## Protein content of untreated human 3D liver microtissues [1-218 of 1313]

Human liver microtissues are small spheroids of hepatocytes grown in 3D culture, a system used to keep liver-specific functions longer than flat cultures do. These spheroids were left untreated as controls in a study of drug-metabolizing enzyme induction.

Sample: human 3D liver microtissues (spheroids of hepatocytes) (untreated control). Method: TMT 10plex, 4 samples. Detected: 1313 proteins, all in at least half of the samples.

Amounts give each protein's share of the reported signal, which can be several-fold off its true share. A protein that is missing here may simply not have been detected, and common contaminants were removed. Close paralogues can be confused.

| Id | Name | Amount (%) |
| --- | --- | --- |
| KRT8 | Keratin, type II cytoskeletal 8 | 2.5 |
| CPS1 | Carbamoyl-phosphate synthase [ammonia], mitochondrial | 1.7 |
| ACTB | Actin, cytoplasmic 1 | 1.3 |
| AHNAK | Neuroblast differentiation-associated protein AHNAK | 1.3 |
| B2RA03 | cDNA, FLJ94640, highly similar to Homo sapiens keratin 18 (KRT18), mRNA | 1.2 |
| GAPDH | Glyceraldehyde-3-phosphate dehydrogenase | 0.88 |
| P4HB | Protein disulfide-isomerase | 0.88 |
| ANXA2 | Annexin | 0.85 |
| Q53GE9 | Elongation factor 1-alpha | 0.85 |
| SPTAN1 | Spectrin alpha chain, non-erythrocytic 1 | 0.85 |
| MYH9 | Myosin, heavy polypeptide 9, non-muscle, isoform CRA_a | 0.81 |
| FASN | Fatty acid synthase | 0.8 |
| AKR1B10 | Aldo-keto reductase family 1 member B10 | 0.74 |
| ENO1 | Alpha-enolase | 0.72 |
| FLNB | Filamin-B | 0.7 |
| RRBP1 | p180/ribosome receptor | 0.66 |
| PLEC | Plectin | 0.62 |
| B4DR52 | Histone H2B | 0.61 |
| VIM | Vimentin | 0.61 |
| HSPA9 | Stress-70 protein, mitochondrial | 0.53 |
| SPTBN1 | Spectrin beta chain | 0.51 |
| AKR1C3 | Aldo-keto reductase family 1 member C3 | 0.5 |
| HSPD1 | Heat shock 60kDa protein 1 (Chaperonin), isoform CRA_a | 0.5 |
| TUBA1C | Tubulin alpha chain | 0.49 |
| GLUD1 | Epididymis tissue sperm binding protein Li 18mP | 0.49 |
| ATP5F1A | ATP synthase F(1) complex subunit alpha, mitochondrial | 0.48 |
| MSN | Moesin | 0.48 |
| PYGL | Glycogen phosphorylase, liver form | 0.46 |
| TLN1 | Talin-1 | 0.45 |
| PRDX1 | Peroxiredoxin-1 | 0.44 |
| CES1 | Liver carboxylesterase 1 | 0.44 |
| B4DUP2 | UTP--glucose-1-phosphate uridylyltransferase | 0.43 |
| ADH1B | All-trans-retinol dehydrogenase [NAD(+)] ADH1B | 0.41 |
| ALDOB | Fructose-bisphosphate aldolase | 0.41 |
| HEL-S-271 | ATP synthase subunit beta | 0.4 |
| KRT19 | Keratin, type I cytoskeletal 19 | 0.39 |
| HEL-S-99n | Calreticulin, isoform CRA_b | 0.39 |
| HEL-S-53e | Aldehyde dehydrogenase 1 family, member A1, isoform CRA_a | 0.38 |
| ANXA6 | Annexin | 0.38 |
| EPHX1 | Epoxide hydrolase | 0.38 |
| ACTN4 | Actinin alpha 4 isoform 1 | 0.38 |
| A8K9T3 | cDNA FLJ76467, highly similar to Homo sapiens acyl-CoA synthetase long-chain family member 1 (ACSL1), mRNA | 0.37 |
| FLNA | Filamin-A | 0.36 |
| HEL-S-68p | Phosphoglycerate kinase | 0.36 |
| HEL-S-269 | Protein disulfide-isomerase | 0.36 |
| LMNA | Prelamin-A/C | 0.35 |
| EEF2 | Elongation factor 2 | 0.35 |
| LDHA | L-lactate dehydrogenase A chain | 0.35 |
| VCP | Transitional endoplasmic reticulum ATPase | 0.34 |
| FABP1 | FABP1 protein | 0.34 |
| MDH2 | Malate dehydrogenase | 0.33 |
| AOX1 | aldehyde oxidase | 0.32 |
| PFN1 | Profilin-1 | 0.32 |
| B4DEA8 | cDNA FLJ56425, highly similar to Very-long-chain specific acyl-CoAdehydrogenase, mitochondrial | 0.31 |
| TKT | Transketolase | 0.31 |
| B2RB23 | cDNA, FLJ95265, highly similar to Homo sapiens acetyl-Coenzyme A acyltransferase 2 (mitochondrial 3-oxoacyl-Coenzyme A thiolase) (ACAA2), nuclear gene encoding mitochondrial protein, mRNA | 0.3 |
| ERP70 | Protein disulfide-isomerase A4 | 0.3 |
| ASS1 | Argininosuccinate synthase | 0.3 |
| NNT | NAD(P) transhydrogenase, mitochondrial | 0.29 |
| UGDH | UDP-glucose 6-dehydrogenase | 0.29 |
| EHHADH | Peroxisomal bifunctional enzyme | 0.29 |
| MTTP | Microsomal triglyceride transfer protein large subunit | 0.29 |
| CTSD | Cathepsin D | 0.28 |
| HAO1 | 2-Hydroxyacid oxidase 1 | 0.28 |
| B2R5M8 | Isocitrate dehydrogenase | 0.27 |
| PPIB | Peptidyl-prolyl cis-trans isomerase B | 0.27 |
| PGD | 6-phosphogluconate dehydrogenase, decarboxylating | 0.27 |
| TGM2 | Protein-glutamine gamma-glutamyltransferase 2 | 0.27 |
| ALDH2 | Aldehyde dehydrogenase, mitochondrial | 0.26 |
| PC | Pyruvate carboxylase, mitochondrial | 0.26 |
| AGXT | Serine--pyruvate aminotransferase | 0.26 |
| HSD17B4 | Hydroxysteroid (17-beta) dehydrogenase 4, isoform CRA_b | 0.26 |
| A0A140VJL2 | 3-hydroxy-3-methylglutaryl coenzyme A synthase | 0.26 |
| ANXA4 | Annexin A4 | 0.26 |
| EEF1G | Elongation factor 1-gamma | 0.26 |
| GPI | Glucose-6-phosphate isomerase | 0.26 |
| B3KTS5 | cDNA FLJ38670 fis, clone HSYRA2000190, highly similar to Voltage-dependent anion-selective channel protein 1 | 0.25 |
| A8K486 | Peptidyl-prolyl cis-trans isomerase | 0.25 |
| RPS27A | Ubiquitin-ribosomal protein eS31 fusion protein | 0.25 |
| HADHA | Trifunctional enzyme subunit alpha, mitochondrial | 0.25 |
| FGA | Fibrinogen alpha chain | 0.25 |
| RPS3 | Small ribosomal subunit protein uS3 | 0.24 |
| ALB | Albumin | 0.24 |
| A8K4Z4 | 60S acidic ribosomal protein P0 | 0.24 |
| ACAT1 | Acetyl-CoA acetyltransferase, mitochondrial | 0.24 |
| HEL-S-30 | Pyruvate kinase | 0.24 |
| GATM | Glycine amidinotransferase (L-arginine:glycine amidinotransferase), isoform CRA_a | 0.23 |
| LTB4DH | Leukotriene B4 12-hydroxydehydrogenase, isoform CRA_a | 0.23 |
| CLTC | Clathrin heavy chain | 0.23 |
| H1-4 | Histone H1.4 | 0.23 |
| NPM1 | Nucleophosmin | 0.23 |
| AKR1C2 | Aldo-keto reductase family 1 member C2 | 0.22 |
| SOD2 | Superoxide dismutase [Mn], mitochondrial | 0.22 |
| ALDOA | Fructose-bisphosphate aldolase | 0.21 |
| ALDH4A1 | Delta-1-pyrroline-5-carboxylate dehydrogenase, mitochondrial | 0.21 |
| LGALS4 | Galectin | 0.21 |
| KRT7 | Keratin, type II cytoskeletal 7 | 0.21 |
| Q9HBB3 | 60S ribosomal protein L6 | 0.21 |
| CAT | Catalase | 0.21 |
| ECHS1 | Enoyl-CoA hydratase, mitochondrial | 0.21 |
| ASL | Argininosuccinate lyase isoform 1 | 0.2 |
| DECR1 | 2,4-dienoyl-CoA reductase [(3E)-enoyl-CoA-producing], mitochondrial | 0.2 |
| HADHB | Trifunctional enzyme subunit beta, mitochondrial | 0.2 |
| RPS2 | Small ribosomal subunit protein uS5 | 0.2 |
| NCL | Nucleolin, isoform CRA_b | 0.2 |
| PCK2 | Phosphoenolpyruvate carboxykinase [GTP], mitochondrial | 0.2 |
| AKR1B1 | Aldo-keto reductase family 1 member B1 | 0.2 |
| HEL-S-34 | Epididymis secretory protein Li 34 | 0.19 |
| DYNC1H1 | Cytoplasmic dynein 1 heavy chain 1 | 0.19 |
| MAOA | Amine oxidase [flavin-containing] A | 0.19 |
| RPL7 | Ribosomal protein L7, isoform CRA_a | 0.19 |
| RPL7A | Large ribosomal subunit protein eL8 | 0.19 |
| RPS9 | 40S ribosomal protein S9 | 0.19 |
| A8K7N0 | cDNA FLJ75556, highly similar to Homo sapiens ribosomal protein L14, mRNA | 0.19 |
| CNDP2 | Cytosolic non-specific dipeptidase | 0.19 |
| HEL2 | Epididymis luminal protein 2 | 0.19 |
| HSPE1 | 10 kDa heat shock protein, mitochondrial | 0.19 |
| ACTN1 | Actinin, alpha 1, isoform CRA_a | 0.19 |
| HIST1H4L | Histone H4 | 0.18 |
| GOT2 | Aspartate aminotransferase | 0.18 |
| HSPB1 | Heat shock protein beta-1 | 0.18 |
| ATP1A1 | Sodium/potassium-transporting ATPase subunit alpha-1 | 0.18 |
| A8K787 | cDNA FLJ75273, highly similar to Homo sapiens solute carrier family 25 (mitochondrial carrier | 0.18 |
| H3C1 | Histone H3.1 | 0.18 |
| Q59H77 | T-complex protein 1 subunit gamma | 0.18 |
| PRDX2 | Peroxiredoxin-2 | 0.18 |
| MDH1 | Malate dehydrogenase, cytoplasmic | 0.18 |
| SERPINA1 | Alpha-1-antitrypsin | 0.17 |
| B4DJ30 | cDNA FLJ61290, highly similar to Neutral alpha-glucosidase AB | 0.17 |
| UBA1 | Ubiquitin-like modifier-activating enzyme 1 | 0.17 |
| APOE | Apolipoprotein E | 0.17 |
| hCG_2001986 | HCG2001986, isoform CRA_a | 0.17 |
| FGG | Fibrinogen gamma chain | 0.17 |
| RAB1A | H.sapiens ras-related Hrab1A protein | 0.17 |
| CKAP4 | Cytoskeleton-associated protein 4, isoform CRA_c | 0.17 |
| B7Z1V4 | cDNA FLJ56034, highly similar to 4-aminobutyrate aminotransferase, mitochondrial | 0.17 |
| ETFB | Electron transfer flavoprotein subunit beta | 0.17 |
| EIF4A2 | Eukaryotic initiation factor 4A-II | 0.17 |
| PDIA6 | Protein disulfide-isomerase A6 | 0.17 |
| IDH3A | Isocitrate dehydrogenase | 0.16 |
| NME1-NME2 | Nucleoside diphosphate kinase | 0.16 |
| UGT1A6 | UDP-glucuronosyltransferase 1A6 | 0.16 |
| TALDO1 | Transaldolase | 0.16 |
| HSP90AB1 | Heat shock protein 90kDa alpha (Cytosolic), class B member 1, isoform CRA_a | 0.16 |
| RPL3 | Large ribosomal subunit protein uL3 | 0.16 |
| TUBB | Tubulin beta chain | 0.16 |
| SHMT1 | Serine hydroxymethyltransferase, cytosolic | 0.16 |
| STT3A | Dolichyl-diphosphooligosaccharide--protein glycosyltransferase subunit STT3A | 0.16 |
| RPS16 | Small ribosomal subunit protein uS9 | 0.16 |
| PIPOX | Peroxisomal sarcosine oxidase | 0.16 |
| A8K987 | cDNA FLJ77911, highly similar to Homo sapiens glutathione S-transferase A2 (GSTA2), mRNA | 0.16 |
| UGT2B15 | UDP-glucuronosyltransferase 2B15 | 0.16 |
| HEL-S-4 | Epididymis secretory protein Li 4 | 0.16 |
| TF | Serotransferrin | 0.16 |
| RPL13A | 60S ribosomal protein L13a | 0.16 |
| HYOU1 | Hypoxia up-regulated protein 1 | 0.16 |
| VCL | Vinculin | 0.16 |
| FTCD | Formiminotransferase cyclodeaminase, isoform CRA_a | 0.15 |
| IQGAP2 | IQ motif containing GTPase activating protein 2, isoform CRA_b | 0.15 |
| IDH2 | Isocitrate dehydrogenase [NADP], mitochondrial | 0.15 |
| CFL1 | Cofilin-1 | 0.15 |
| ANXA5 | Annexin A5 | 0.15 |
| HNRNPA2B1 | Heterogeneous nuclear ribonucleoproteins A2/B1 | 0.15 |
| LRRC59 | Leucine-rich repeat-containing protein 59 | 0.15 |
| FN1 | Fibronectin | 0.15 |
| ATP5PO | ATP synthase peripheral stalk subunit OSCP, mitochondrial | 0.15 |
| B2RE46 | cDNA, FLJ96923, highly similar to Homo sapiens ribophorin II (RPN2), mRNA | 0.15 |
| RPS3A | Small ribosomal subunit protein eS1 | 0.14 |
| RPS4X | 40S ribosomal protein S4 | 0.14 |
| AIFM1 | Apoptosis-inducing factor 1, mitochondrial | 0.14 |
| AARS1 | Alanine--tRNA ligase, cytoplasmic | 0.14 |
| HSPA1B | Heat shock 70 kDa protein 1B | 0.14 |
| PHB2 | Prohibitin-2 | 0.14 |
| FH | Fumarate hydratase isoform 1 | 0.14 |
| MVP | Major vault protein isoform A | 0.14 |
| APOB | Apolipoprotein B (Including Ag(X) antigen), isoform CRA_a | 0.14 |
| B2RE74 | cDNA, FLJ94876, highly similar to Homo sapiens fructose-1,6-bisphosphatase 1 (FBP1), mRNA | 0.14 |
| RPN1 | Dolichyl-diphosphooligosaccharide--protein glycosyltransferase subunit 1 | 0.14 |
| HDLBP | High density lipoprotein binding protein (Vigilin), isoform CRA_a | 0.13 |
| CCT6A | Chaperonin containing TCP1, subunit 6A (Zeta 1), isoform CRA_a | 0.13 |
| PRDX6 | Peroxiredoxin-6 | 0.13 |
| PAH | Phenylalanine hydroxylase, isoform CRA_a | 0.13 |
| CCT8 | T-complex protein 1 subunit theta | 0.13 |
| B2RDY9 | Adenylyl cyclase-associated protein | 0.13 |
| HEL-S-129m | Epididymis secretory sperm binding protein Li 129m | 0.13 |
| NONO | Non-POU domain containing octamer-binding isoform 1 | 0.13 |
| RPS10 | Small ribosomal subunit protein eS10 | 0.13 |
| HNRNPU | Heterogeneous nuclear ribonucleoprotein U | 0.13 |
| MAP4 | Microtubule-associated protein | 0.13 |
| SUCLG2 | Succinate--CoA ligase [GDP-forming] subunit beta, mitochondrial | 0.13 |
| B2RDN9 | cDNA, FLJ96699, highly similar to Homo sapiens thyroid autoantigen 70kDa (Ku antigen) (G22P1), mRNA | 0.13 |
| LRPPRC | Leucine-rich PPR-motif containing | 0.13 |
| HNRNPC | Heterogeneous nuclear ribonucleoproteins C1/C2 | 0.13 |
| MPST | 3-mercaptopyruvate sulfurtransferase | 0.13 |
| UGT2B7 | UDP-glucuronosyltransferase 2B7 | 0.13 |
| TUFM | Elongation factor Tu, mitochondrial | 0.13 |
| UGT2B4 | UDP-glucuronosyltransferase 2B4 | 0.13 |
| AHCY | Adenosylhomocysteinase | 0.13 |
| RPS7 | Small ribosomal subunit protein eS7 | 0.13 |
| B4DNW0 | cDNA FLJ60317, highly similar to Aminoacylase-1 | 0.13 |
| OTC | Ornithine transcarbamylase, mitochondrial | 0.13 |
| PABPC1 | Polyadenylate-binding protein 1 | 0.12 |
| A8K3C3 | T-complex protein 1 subunit delta | 0.12 |
| Q59ED7 | NADPH--hemoprotein reductase | 0.12 |
| ECH1 | Delta(3,5)-Delta(2,4)-dienoyl-CoA isomerase, mitochondrial | 0.12 |
| CS | Citrate synthase | 0.12 |
| GOT1 | Aspartate aminotransferase, cytoplasmic | 0.12 |
| ACO2 | Aconitate hydratase, mitochondrial | 0.12 |
| CYP27A1 | Sterol 26-hydroxylase, mitochondrial | 0.12 |
| ACSL4 | Long-chain-fatty-acid--CoA ligase 4 | 0.12 |
| PHB | Prohibitin, isoform CRA_a | 0.12 |
| B4DLV7 | Rab GDP dissociation inhibitor | 0.12 |
| PDCD6IP | Programmed cell death 6-interacting protein | 0.12 |
| B2R4C1 | cDNA, FLJ92036, highly similar to Homo sapiens ribosomal protein L31 (RPL31), mRNA | 0.12 |
| B4DQY2 | MICOS complex subunit MIC60 | 0.12 |
| PGM1 | Phosphoglucomutase-1 | 0.12 |
| AGL | Amylo-alpha-1, 6-glucosidase, 4-alpha-glucanotransferaseprovided | 0.12 |
| ETFA | Electron-transfer-flavoprotein alpha polypeptide isoform 1 | 0.11 |

Liver metabolic enzymes rank high, among them carbamoyl-phosphate synthase, the liver form of glycogen phosphorylase, aldolase B, carboxylesterase 1 and alcohol dehydrogenase 1B, alongside the hepatocyte keratins 8 and 18. Vimentin, keratin 19 and aldo-keto reductase 1B10 are also prominent, which may reflect non-parenchymal or biliary-type cells in the spheroids or some loss of mature hepatocyte features in culture.